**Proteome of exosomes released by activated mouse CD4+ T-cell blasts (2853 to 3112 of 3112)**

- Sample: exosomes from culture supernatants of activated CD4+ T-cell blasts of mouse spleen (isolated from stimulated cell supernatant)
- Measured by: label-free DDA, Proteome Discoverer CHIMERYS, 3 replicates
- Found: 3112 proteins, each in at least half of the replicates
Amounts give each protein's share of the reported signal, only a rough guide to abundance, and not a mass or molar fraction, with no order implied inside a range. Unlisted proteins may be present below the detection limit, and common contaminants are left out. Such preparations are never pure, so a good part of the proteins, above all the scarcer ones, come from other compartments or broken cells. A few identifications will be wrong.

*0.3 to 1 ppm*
Abca3 (Phospholipid-transporting ATPase ABCA3): annotated in: endosome and multivesicular body membrane; Abcb1a (ATP-dependent translocase ABCB1): annotated in: cell membrane and apical cell membrane; Abcc5 (ATP-binding cassette sub-family C member 5): annotated in: basolateral cell membrane and Golgi; Abracl (Costars family protein ABRACL); Acsf3 (Malonate--CoA ligase ACSF3, mitochondrial): annotated in: mitochondrion; Adk (Adenosine kinase): annotated in: nucleus and cytoplasm; Afg3l2 (Mitochondrial inner membrane m-AAA protease component AFG3L2): annotated in: mitochondrion; Afm (Afamin): annotated in: secreted; Agk (Acylglycerol kinase, mitochondrial): annotated in: mitochondrion; Alg1 (Chitobiosyldiphosphodolichol beta-mannosyltransferase): annotated in: endoplasmic reticulum; Alpl (Alkaline phosphatase, tissue-nonspecific isozyme): annotated in: cell membrane and extracellular vesicle membrane; Ankle2 (Ankyrin repeat and LEM domain-containing protein 2): annotated in: endoplasmic reticulum; Ankrd13a (Ankyrin repeat domain-containing protein 13A): annotated in: cell membrane and late endosome; Ap3m1 (AP-3 complex subunit mu-1): annotated in: Golgi and cytoplasmic vesicle membrane; Arfgap2 (ADP-ribosylation factor GTPase-activating protein 2): annotated in: cytoplasm and Golgi; Arhgap12 (Rho GTPase-activating protein 12); Armc10 (Armadillo repeat-containing protein 10): annotated in: endoplasmic reticulum and mitochondrion; Atad1 (Outer mitochondrial transmembrane helix translocase): annotated in: mitochondrion and peroxisome; Atl2 (Atlastin-2): annotated in: endoplasmic reticulum; Atp8a1 (Phospholipid-transporting ATPase IA): annotated in: cytoplasmic vesicle and secretory vesicle; Atrx (Transcriptional regulator ATRX): annotated in: nucleus and chromosome.
Aurkb (Aurora kinase B): annotated in: nucleus and chromosome; B3GNT2 (N-acetyllactosaminide beta-1,3-N-acetylglucosaminyltransferase 2): annotated in: Golgi; B4gat1 (Beta-1,4-glucuronyltransferase 1): annotated in: Golgi; Bin1 (Myc box-dependent-interacting protein 1): annotated in: nucleus and cytoplasm; Brca1 (Breast cancer type 1 susceptibility protein homolog): annotated in: nucleus and chromosome; Ccnb1 (G2/mitotic-specific cyclin-B1): annotated in: cytoplasm and nucleus; Cdk9 (Cyclin-dependent kinase 9): annotated in: nucleus and cytoplasm; Chek1 (Serine/threonine-protein kinase Chk1): annotated in: nucleus and chromosome; Ciao3 (Cytosolic iron-sulfur assembly component 3); Clasp1 (CLIP-associating protein 1): annotated in: cytoplasm and cytoskeleton; Coq6 (Ubiquinone biosynthesis monooxygenase COQ6, mitochondrial): annotated in: mitochondrion and Golgi; Crtap (Cartilage-associated protein): annotated in: secreted and extracellular space; Ctss (Cathepsin S): annotated in: lysosome and secreted; Cwc22 (Pre-mRNA-splicing factor CWC22 homolog): annotated in: nucleus; Cyld (Ubiquitin carboxyl-terminal hydrolase CYLD): annotated in: cytoplasm and perinuclear region; Cyria (CYFIP-related Rac1 interactor A): annotated in: membrane; Dck (Deoxycytidine kinase): annotated in: nucleus; Dhps (Deoxyhypusine synthase); Dohh (Deoxyhypusine hydroxylase); Dph5 (Diphthine methyl ester synthase); Dtymk (Thymidylate kinase).
Eef2kmt (Protein-lysine N-methyltransferase EEF2KMT): annotated in: cytoplasm; Eif1ax (Eukaryotic translation initiation factor 1A, X-chromosomal): annotated in: cytoplasm; Eipr1 (EARP and GARP complex-interacting protein 1): annotated in: Golgi; Emc3 (ER membrane protein complex subunit 3): annotated in: endoplasmic reticulum; Enpp1 (Ectonucleotide pyrophosphatase/phosphodiesterase family member 1): annotated in: cell membrane and basolateral cell membrane; Eri1 (3'-5' exoribonuclease 1): annotated in: cytoplasm and nucleus; Eri3 (ERI1 exoribonuclease 3); Exoc6b (Exocyst complex component 6B); Fam110a (Protein FAM110A): annotated in: cytoplasm and cytoskeleton; Fam50a (Protein FAM50A): annotated in: nucleus; Gde1 (Glycerophosphodiester phosphodiesterase 1): annotated in: cell membrane and cytoplasmic vesicle membrane; Get3 (ATPase GET3): annotated in: cytoplasm and endoplasmic reticulum; Gmppb (Mannose-1-phosphate guanylyltransferase catalytic subunit beta): annotated in: cytoplasm; Gpsm2 (G-protein-signaling modulator 2): annotated in: cytoplasm and cell cortex; Gpx3 (Glutathione peroxidase 3): annotated in: secreted; Grsf1 (G-rich sequence factor 1): annotated in: mitochondrion; Gtf3c5 (General transcription factor 3C polypeptide 5): annotated in: nucleus; Guk1 (Guanylate kinase): annotated in: photoreceptor inner segment and cytoplasm; Heatr6 (HEAT repeat-containing protein 6); Helb (DNA helicase B): annotated in: nucleus and cytoplasm; Hira (Protein HIRA): annotated in: nucleus and pml body.
Hmgcl (Hydroxymethylglutaryl-CoA lyase, mitochondrial): annotated in: mitochondrion and peroxisome; Hsd11b1 (11-beta-hydroxysteroid dehydrogenase 1): annotated in: endoplasmic reticulum; Ipo13 (Importin-13): annotated in: cytoplasm and nucleus; Kdm3a (Lysine-specific demethylase 3A): annotated in: cytoplasm and nucleus; Kiaa0319l (Dyslexia-associated protein KIAA0319-like protein): annotated in: cytoplasmic granule membrane and Golgi; Kif2c (Kinesin-like protein KIF2C): annotated in: cytoplasm and cytoskeleton; Llgl2 (LLGL scribble cell polarity complex component 2): annotated in: cytoplasm; Ltn1 (E3 ubiquitin-protein ligase listerin): annotated in: cytoplasm and cytosol; Maea (E3 ubiquitin-protein transferase MAEA): annotated in: cytoplasm and nucleus; Map2k4 (Dual specificity mitogen-activated protein kinase kinase 4): annotated in: cytoplasm and nucleus; Marveld1 (MARVEL domain-containing protein 1): annotated in: cell membrane and nucleus; Melk (Maternal embryonic leucine zipper kinase): annotated in: cell membrane; Mepce (7SK snRNA methylphosphate capping enzyme): annotated in: nucleus; Mfsd6 (Major facilitator superfamily domain-containing protein 6): annotated in: membrane; Micall1 (MICAL-like protein 1): annotated in: recycling endosome membrane and late endosome membrane; Mrpl24 (Large ribosomal subunit protein uL24m): annotated in: mitochondrion; Mtss1 (Protein MTSS 1): annotated in: cytoplasm and cytoskeleton; Mycbp (c-Myc-binding protein): annotated in: cytoplasm and nucleus; Naa25 (N-alpha-acetyltransferase 25, NatB auxiliary subunit): annotated in: cytoplasm; Nanp (N-acylneuraminate-9-phosphatase); Naxd (ATP-dependent (S)-NAD(P)H-hydrate dehydratase): annotated in: mitochondrion.
Nckap1 (Nck-associated protein 1): annotated in: cell membrane and cell projection; Ndfip2 (NEDD4 family-interacting protein 2): annotated in: endosome membrane and Golgi; Nif3l1 (NIF3-like protein 1): annotated in: cytoplasm and nucleus; Nle1 (Notchless protein homolog 1): annotated in: nucleus and nucleolus; Nol10 (Nucleolar protein 10): annotated in: nucleus and nucleolus; Nosip (Nitric oxide synthase-interacting protein): annotated in: cytoplasm and nucleus; Nudt16 (U8 snoRNA-decapping enzyme): annotated in: nucleus and nucleolus; Nudt3 (Diphosphoinositol polyphosphate phosphohydrolase 1): annotated in: cytoplasm and nucleus; Nup43 (Nucleoporin Nup43): annotated in: chromosome and centromere; Nup88 (Nuclear pore complex protein Nup88): annotated in: nucleus and nuclear pore complex; Obi1 (ORC ubiquitin ligase 1): annotated in: chromosome; Opa1 (Dynamin-like GTPase OPA1, mitochondrial): annotated in: mitochondrion; Orc1 (Origin recognition complex subunit 1): annotated in: nucleus; Pacsin1 (Protein kinase C and casein kinase substrate in neurons protein 1): annotated in: cytoplasm and cell projection; Pafah1b3 (Platelet-activating factor acetylhydrolase IB subunit alpha1): annotated in: cytoplasm; Pak4 (Serine/threonine-protein kinase PAK 4): annotated in: cytoplasm; Pbrm1 (Protein polybromo-1): annotated in: nucleus; Pdk3 ([Pyruvate dehydrogenase (acetyl-transferring)] kinase isozyme 3, mitochondrial): annotated in: mitochondrion; Phpt1 (14 kDa phosphohistidine phosphatase): annotated in: cytoplasm; Pi4k2a (Phosphatidylinositol 4-kinase type 2-alpha): annotated in: Golgi and membrane raft; Pkp4 (Plakophilin-4): annotated in: cell junction and desmosome.
Pnpt1 (Polyribonucleotide nucleotidyltransferase 1, mitochondrial): annotated in: cytoplasm and mitochondrion; Polr1e (DNA-directed RNA polymerase I subunit RPA49): annotated in: nucleus and nucleolus; Ppan (Suppressor of SWI4 1 homolog): annotated in: nucleus and nucleolus; Ppic (Peptidyl-prolyl cis-trans isomerase C): annotated in: cytoplasm; Ppif (Peptidyl-prolyl cis-trans isomerase F, mitochondrial): annotated in: mitochondrion; Ppil2 (RING-type E3 ubiquitin-protein ligase PPIL2): annotated in: nucleus; Ppm1f (Protein phosphatase 1F); Prdm10 (PR domain zinc finger protein 10): annotated in: nucleus; Prex1 (Phosphatidylinositol 3,4,5-trisphosphate-dependent Rac exchanger 1 protein): annotated in: cytoplasm and cytosol; Psmd10 (26S proteasome non-ATPase regulatory subunit 10): annotated in: cytoplasm and nucleus; Ptgr2 (Prostaglandin reductase 2): annotated in: cytoplasm; Ptp4a3 (Protein tyrosine phosphatase type IVA 3): annotated in: cell membrane and early endosome; Ptpre (Receptor-type tyrosine-protein phosphatase epsilon): annotated in: cell membrane and cytoplasm; Q9D937 (Uncharacterized protein C11orf98 homolog); Rabif (Guanine nucleotide exchange factor MSS4); Ralb (Ras-related protein Ral-B): annotated in: cell membrane and midbody; Rfk (Riboflavin kinase): annotated in: cytoplasm; Rif1 (Telomere-associated protein RIF1): annotated in: nucleus and chromosome; Rilpl2 (RILP-like protein 2): annotated in: cytoplasm and cytosol; Rnaseh2c (Ribonuclease H2 subunit C): annotated in: nucleus; Rpa3 (Replication protein A 14 kDa subunit): annotated in: nucleus.
Safb (Scaffold attachment factor B1): annotated in: nucleus; Sash3 (SAM and SH3 domain-containing protein 3); Scpep1 (Retinoid-inducible serine carboxypeptidase): annotated in: secreted; Serping1 (Plasma protease C1 inhibitor): annotated in: secreted; Setd1a (Histone-lysine N-methyltransferase SETD1A): annotated in: nucleus and chromosome; Setd3 (Actin-histidine N-methyltransferase): annotated in: cytoplasm and nucleus; Sidt1 (SID1 transmembrane family member 1): annotated in: membrane; Sidt2 (SID1 transmembrane family member 2): annotated in: lysosome and cell membrane; Slc44a1 (Choline transporter-like protein 1): annotated in: cell membrane and mitochondrion; Smarce1 (SWI/SNF-related matrix-associated actin-dependent regulator of chromatin subfamily E member 1): annotated in: nucleus; Spag7 (Sperm-associated antigen 7): annotated in: nucleus; Spcs1 (Signal peptidase complex subunit 1): annotated in: endoplasmic reticulum; Spdl1 (Protein Spindly): annotated in: cytoplasm and cytoskeleton; Spns1 (Protein spinster homolog 1): annotated in: lysosome; Sppl2b (Signal peptide peptidase-like 2B): annotated in: cell membrane and Golgi; Srgap3 (SLIT-ROBO Rho GTPase-activating protein 3); Svil (Supervillin): annotated in: cell membrane and cytoplasm; Tars2 (Threonine--tRNA ligase, mitochondrial): annotated in: mitochondrion; Tbce (Tubulin-specific chaperone E): annotated in: cytoplasm and cytoskeleton; Tbk1 (Serine/threonine-protein kinase TBK1): annotated in: cytoplasm; Tex10 (Testis-expressed protein 10): annotated in: nucleus and nucleolus.
Thyn1 (Thymocyte nuclear protein 1): annotated in: nucleus; Timeless (Protein timeless homolog): annotated in: nucleus and chromosome; Tmem109 (Voltage-gated monoatomic cation channel TMEM109): annotated in: nucleus and endoplasmic reticulum; Tmem14c (Transmembrane protein 14C): annotated in: mitochondrion; Tmem167a (Protein kish-A): annotated in: Golgi; Toe1 (Target of EGR1 protein 1): annotated in: nucleus and nucleolus; Tra2a (Transformer-2 protein homolog alpha): annotated in: nucleus; Tram1 (Translocating chain-associated membrane protein 1): annotated in: endoplasmic reticulum; Trappc1 (Trafficking protein particle complex subunit 1): annotated in: Golgi and endoplasmic reticulum; Trdmt1 (tRNA (cytosine(38)-C(5))-methyltransferase): annotated in: cytoplasm; Trim32 (E3 ubiquitin-protein ligase TRIM32): annotated in: cytoplasm; Trip4 (Activating signal cointegrator 1): annotated in: nucleus and cytoplasm; Trmt2a (tRNA (uracil-5-)-methyltransferase homolog A): annotated in: cytoplasm and cytosol; Trmt44 (Probable tRNA (uracil-O(2)-)-methyltransferase): annotated in: cytoplasm; Trmt61a (tRNA (adenine(58)-N(1))-methyltransferase catalytic subunit TRMT61A): annotated in: nucleus; Tulp3 (Tubby-related protein 3): annotated in: nucleus and cell membrane; Txndc12 (Thioredoxin domain-containing protein 12): annotated in: endoplasmic reticulum; Ube2e1 (Ubiquitin-conjugating enzyme E2 E1): annotated in: nucleus; Ube2j1 (Ubiquitin-conjugating enzyme E2 J1): annotated in: endoplasmic reticulum; Ube2t (Ubiquitin-conjugating enzyme E2 T): annotated in: nucleus; Ubl4a (Ubiquitin-like protein 4A): annotated in: cytoplasm and cytosol.
Ubr1 (E3 ubiquitin-protein ligase UBR1): annotated in: cytoplasm and cytosol; Ufd1 (Ubiquitin recognition factor in ER-associated degradation protein 1): annotated in: nucleus and cytoplasm; Ufl1 (E3 UFM1-protein ligase 1): annotated in: endoplasmic reticulum and cytoplasm; Unc119b (Protein unc-119 homolog B): annotated in: cell projection and cilium; Usp6nl (USP6 N-terminal-like protein): annotated in: Golgi and cytoplasmic vesicle; Usp8 (Ubiquitin carboxyl-terminal hydrolase 8): annotated in: cytoplasm and nucleus; Uvrag (UV radiation resistance-associated protein): annotated in: late endosome and lysosome; Vps33b (Vacuolar protein sorting-associated protein 33B): annotated in: late endosome membrane and lysosome; Wdr76 (WD repeat-containing protein 76); Xdh (Xanthine dehydrogenase/oxidase): annotated in: cytoplasm and peroxisome; Ydjc (Carbohydrate deacetylase); Ythdf2 (YTH domain-containing family protein 2): annotated in: cytoplasm and cytosol; Znf207 (BUB3-interacting and GLEBS motif-containing protein ZNF207): annotated in: nucleus and chromosome; Znf622 (Cytoplasmic 60S subunit biogenesis factor ZNF622): annotated in: cytoplasm and nucleus; Znrd2 (Protein ZNRD2): annotated in: cytoplasm.

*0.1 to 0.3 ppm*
Aasdhppt (L-aminoadipate-semialdehyde dehydrogenase-phosphopantetheinyl transferase): annotated in: cytoplasm and cytosol; Adar (Double-stranded RNA-specific adenosine deaminase): annotated in: cytoplasm and nucleus; Ap1s2 (AP-1 complex subunit sigma-2): annotated in: Golgi and cytoplasmic vesicle membrane; Arid2 (AT-rich interactive domain-containing protein 2): annotated in: nucleus; Arl2 (ADP-ribosylation factor-like protein 2): annotated in: mitochondrion and cytoplasm; Armt1 (Damage-control phosphatase ARMT1); Brat1 (Integrator complex assembly factor BRAT1): annotated in: nucleus and cytoplasm; Carnmt1 (Carnosine N-methyltransferase): annotated in: cytoplasm and cytosol; Ccz1 (Vacuolar fusion protein CCZ1 homolog): annotated in: lysosome; Churc1 (Protein Churchill); Ciao2b (Cytosolic iron-sulfur assembly component 2B): annotated in: nucleus and cytoplasm; Commd10 (COMM domain-containing protein 10): annotated in: cytoplasm and nucleus; Cstf2 (Cleavage stimulation factor subunit 2): annotated in: nucleus; Dbr1 (Lariat debranching enzyme): annotated in: nucleus; Dync1li2 (Cytoplasmic dynein 1 light intermediate chain 2): annotated in: cytoplasm and cytoskeleton; Eci2 (Enoyl-CoA delta isomerase 2): annotated in: mitochondrion and peroxisome; Ehbp1l1 (EH domain-binding protein 1-like protein 1): annotated in: endosome and recycling endosome.
Fbxl8 (F-box/LRR-repeat protein 8); Fnta (Protein farnesyltransferase/geranylgeranyltransferase type-1 subunit alpha); Get4 (Golgi to ER traffic protein 4 homolog): annotated in: cytoplasm and cytosol; Grtp1 (Growth hormone-regulated TBC protein 1); Hltf (Helicase-like transcription factor): annotated in: cytoplasm and nucleus; Irf2bp2 (Interferon regulatory factor 2-binding protein 2): annotated in: cytoplasm and nucleus; Kif20a (Kinesin-like protein KIF20A): annotated in: Golgi and cytoplasm; Klhl25 (Kelch-like protein 25); Lsg1 (Large subunit GTPase 1 homolog): annotated in: cytoplasm and endoplasmic reticulum; Lzic (Protein LZIC); Med14 (Mediator of RNA polymerase II transcription subunit 14): annotated in: nucleus; Mrps30 (Large ribosomal subunit protein mL65): annotated in: mitochondrion; Nat2 (Arylamine N-acetyltransferase 2): annotated in: cytoplasm; Necap2 (Adaptin ear-binding coat-associated protein 2): annotated in: cytoplasmic vesicle and clathrin-coated vesicle membrane; Nit1 (Deaminated glutathione amidase): annotated in: mitochondrion and cytoplasm; Ntpcr (Cancer-related nucleoside-triphosphatase homolog); Paxbp1 (PAX3- and PAX7-binding protein 1): annotated in: nucleus.
Pdcd2 (Programmed cell death protein 2): annotated in: nucleus; Plekha2 (Pleckstrin homology domain-containing family A member 2): annotated in: cytoplasm and cell membrane; Polr2j (DNA-directed RNA polymerase II subunit RPB11): annotated in: nucleus; Prkab1 (5'-AMP-activated protein kinase subunit beta-1); Pum2 (Pumilio homolog 2): annotated in: cytoplasm and cytoplasmic granule; Rab24 (Ras-related protein Rab-24): annotated in: cytoplasm and cytosol; Rabepk (Rab9 effector protein with kelch motifs): annotated in: cytoplasm and endosome membrane; Rapgef2 (Rap guanine nucleotide exchange factor 2): annotated in: cytoplasm and perinuclear region; Rhot1 (Mitochondrial Rho GTPase 1): annotated in: mitochondrion; Rxra (Retinoic acid receptor RXR-alpha): annotated in: nucleus and cytoplasm; Serpinb1a (Leukocyte elastase inhibitor A): annotated in: secreted and cytoplasm; Sfxn3 (Sideroflexin-3): annotated in: mitochondrion; Slc30a1 (Proton-coupled zinc antiporter SLC30A1): annotated in: cell membrane and basolateral cell membrane; Smad2 (Mothers against decapentaplegic homolog 2): annotated in: cytoplasm and nucleus; Snx27 (Sorting nexin-27): annotated in: early endosome membrane and cytoplasm; Stn1 (CST complex subunit STN1): annotated in: nucleus and chromosome; Suv39h1 (Histone-lysine N-methyltransferase SUV39H1): annotated in: nucleus and nucleoplasm.
Tfdp1 (Transcription factor Dp-1): annotated in: nucleus and cytoplasm; Thoc3 (THO complex subunit 3): annotated in: nucleus; Tmem94 (Transmembrane protein 94): annotated in: endoplasmic reticulum; Uba5 (Ubiquitin-like modifier-activating enzyme 5): annotated in: cytoplasm and nucleus; Vps33a (Vacuolar protein sorting-associated protein 33A): annotated in: cytoplasmic vesicle and late endosome membrane; Wdr4 (tRNA (guanine-N(7)-)-methyltransferase non-catalytic subunit WDR4): annotated in: nucleus and chromosome; Ythdf1 (YTH domain-containing family protein 1): annotated in: cytoplasm and p-body.

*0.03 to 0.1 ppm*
Acot11 (Acyl-coenzyme A thioesterase 11): annotated in: mitochondrion and cytoplasm; Anks1a (Ankyrin repeat and SAM domain-containing protein 1A): annotated in: cytoplasm and cell projection; Arhgef18 (Rho guanine nucleotide exchange factor 18): annotated in: cytoplasm and cytoskeleton; Ccdc22 (Coiled-coil domain-containing protein 22): annotated in: endosome and cytoplasm; Ccnd2 (G1/S-specific cyclin-D2): annotated in: nucleus and cytoplasm; Fnbp4 (Formin-binding protein 4); Mrfap1 (MORF4 family-associated protein 1): annotated in: nucleus and cytoplasm; Nisch (Nischarin): annotated in: cell membrane and cytoplasm; Otud7b (OTU domain-containing protein 7B): annotated in: cytoplasm and nucleus; Pex11b (Peroxisomal membrane protein 11B): annotated in: peroxisome; Pik3r4 (Phosphoinositide 3-kinase regulatory subunit 4): annotated in: late endosome and cytoplasmic vesicle; Prune1 (Exopolyphosphatase PRUNE1): annotated in: cytoplasm and nucleus; Ripk2 (Receptor-interacting serine/threonine-protein kinase 2): annotated in: cytoplasm and cell membrane; Stk38l (Serine/threonine-protein kinase 38-like): annotated in: cytoplasm and cytoskeleton; Tia1 (Cytotoxic granule associated RNA binding protein TIA1): annotated in: nucleus and cytoplasm; Timm10b (Mitochondrial import inner membrane translocase subunit Tim10 B): annotated in: mitochondrion; Timm17b (Mitochondrial import inner membrane translocase subunit Tim17-B): annotated in: mitochondrion; Washc4 (WASH complex subunit 4): annotated in: early endosome.

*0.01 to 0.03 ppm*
Ascc2 (Activating signal cointegrator 1 complex subunit 2): annotated in: nucleus.